Title: DYSF (Dysferlin) in Sus scrofa

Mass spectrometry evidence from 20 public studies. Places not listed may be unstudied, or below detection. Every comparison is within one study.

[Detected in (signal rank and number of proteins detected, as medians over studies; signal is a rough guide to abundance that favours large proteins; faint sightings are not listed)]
longissimus dorsi muscle — rank 460 of 5100 (1 study)
skeletal muscle — rank 290 of 1900 (2 studies, 220 to 350)
heart — rank 280 of 1400 (1 study)
lung — rank 570 of 4600 (1 study)
lung upper lobe — rank 480 of 2900 (1 study)
left ventricle — rank 660 of 5000 (1 study)
lung lower lobe — rank 540 of 3200 (1 study)
right ventricle — rank 710 of 5000 (1 study)
anterior pituitary cells — rank 980 of 6400 (1 study)
fermented sausage (Sus scrofa with Lactococcus lactis) — rank 560 of 1900 (1 study)
right atrium — rank 1100 of 5200 (1 study)
lung — rank 1100 of 4200 (2 studies, 950 to 1300)
left atrium — rank 1300 of 5200 (1 study)
glomerulus — rank 690 of 1400 (1 study)
endometrium — rank 1500 of 5100 (1 study)
heart — rank 1100 of 2400 (1 study)
breast — rank 1100 of 2200 (1 study)
kidney — rank 1400 of 3300 (1 study)
heart left ventricle — rank 1600 of 3500 (1 study)
vocal fold — rank 1100 of 1600 (1 study)
pancreas — rank 2600 of 6900 (1 study)
liver — rank 2900 of 5600 (1 study)

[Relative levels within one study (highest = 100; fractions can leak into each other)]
left ventricle 100, right ventricle 82, right atrium 39, left atrium 29

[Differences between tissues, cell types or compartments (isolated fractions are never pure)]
heart tissue biopsies of pigs; left atrium vs left ventricle: 2.9-fold lower (n=3)
heart tissue biopsies of pigs; right atrium vs right ventricle: 2.1-fold lower (n=3)